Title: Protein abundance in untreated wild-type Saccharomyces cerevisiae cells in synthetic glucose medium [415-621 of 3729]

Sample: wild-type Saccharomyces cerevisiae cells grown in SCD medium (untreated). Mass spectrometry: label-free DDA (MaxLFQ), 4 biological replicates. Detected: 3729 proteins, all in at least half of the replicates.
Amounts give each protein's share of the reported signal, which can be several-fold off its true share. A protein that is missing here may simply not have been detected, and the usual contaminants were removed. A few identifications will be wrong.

gene name	share (%)
HRI1	0.028
PEP4	0.028
RVB2	0.028
BMH2	0.028
RPL37B	0.028
ALD5	0.028
IDH2	0.028
DAK1	0.028
RPC40	0.027
YPT1	0.027
SER1	0.027
VPH1	0.027
ADH3	0.027
RPN2	0.027
MAE1	0.027
SEC24	0.027
PUB1	0.027
LSP1	0.027
MRT4	0.026
YHM2	0.026
SRV2	0.026
TIF11	0.026
ARG7	0.026
TUP1	0.026
FAA4	0.026
SEC4	0.026
PET10	0.026
TIF6	0.026
CCT6	0.025
RBG1	0.025
GLR1	0.025
ERG2	0.025
RPL33B	0.025
ARO3	0.025
YBT1	0.025
MDH1	0.025
ERG9	0.025
GGC1	0.025
ADE16	0.025
PST2	0.025
RNR1	0.024
RPL8A	0.024
WTM1	0.024
SRP1	0.024
FSH1	0.024
CIT1	0.024
POL30	0.023
RPO21	0.023
HCR1	0.023
YPT31	0.023
FUM1	0.023
CRN1	0.023
SER33	0.023
LSC1	0.022
BRX1	0.022
RPN6	0.022
RPN7	0.022
ERG1	0.022
TIF35	0.022
CAR1	0.022
ARP3	0.022
DBP5	0.022
PYC2	0.022
LYS12	0.022
HAS1	0.022
TOM40	0.022
ABP1	0.022
ABF2	0.022
TRX2	0.022
PFY1	0.022
APT1	0.022
KGD1	0.022
PRE5	0.022
RPB2	0.022
COX4	0.022
RPT1	0.022
CIC1	0.021
MAP1	0.021
IDI1	0.021
YPL225W	0.021
YOP1	0.021
YER156C	0.021
NCP1	0.021
EDE1	0.021
EIS1	0.021
RPL21B	0.021
PRS1	0.021
PMT2	0.021
TCB3	0.021
PRE9	0.021
ATP4	0.021
NAP1	0.021
PUP2	0.02
GLC7	0.02
YDL124W	0.02
GSF2	0.02
LYS4	0.02
PWP1	0.02
NUG1	0.02
DBP3	0.02
RPL9B	0.02
LYS9	0.019
TUB3	0.019
UTP10	0.019
AAH1	0.019
FRD1	0.019
SOL3	0.019
RPL24A	0.019
FPR3	0.019
TPA1	0.019
CDC3	0.019
YPR1	0.019
HHT1	0.019
HSP78	0.019
SFA1	0.018
GDI1	0.018
MDH3	0.018
CBR1	0.018
SER3	0.018
NIF3	0.018
XRN1	0.018
SDH1	0.018
GPD1	0.018
RPT5	0.018
PTC2	0.018
YTM1	0.018
YKT6	0.018
PRS3	0.018
RIM1	0.018
SSS1	0.018
PMT1	0.018
NOG2	0.018
RPL4B	0.018
RPN5	0.018
EHT1	0.017
HPT1	0.017
ERP1	0.017
TRM82	0.017
ADE1	0.017
ALD4	0.017
RIB4	0.017
RPN11	0.017
ATP7	0.017
RAS2	0.017
SCL1	0.017
HMO1	0.017
NOP12	0.017
ACO2	0.017
ADE2	0.017
KAP95	0.017
CDC12	0.017
HMF1	0.017
PBP1	0.017
TIM9	0.017
RPT4	0.017
UTP4	0.016
RPT6	0.016
KRE33	0.016
RIB3	0.016
ARA1	0.016
NOP13	0.016
CPR3	0.016
NOP2	0.016
MGE1	0.016
BCY1	0.016
RSP5	0.016
MRP8	0.016
YAR1	0.016
DHH1	0.016
RRP12	0.016
RPC19	0.016
YLR257W	0.016
ASP1	0.016
PRP43	0.016
CPS1	0.016
RHO1	0.015
NMD3	0.015
PCM1	0.015
AIP1	0.015
GCN20	0.015
TIM10	0.015
RAD23	0.015
HMT1	0.015
MYO2	0.015
EMG1	0.015
YCP4	0.015
RPT2	0.015
PRE3	0.015
ATP14	0.015
RET2	0.015
OLE1	0.015
MTC1	0.015
QRI1	0.015
RPL36B	0.015
ARI1	0.015
ADE4	0.015
YNR021W	0.015
TUB1	0.015
RPN9	0.015
MRI1	0.015
NAN1	0.015
PSP1	0.015
ERV25	0.015
ALO1	0.015
PRE10	0.014
TOM22	0.014
PRS5	0.014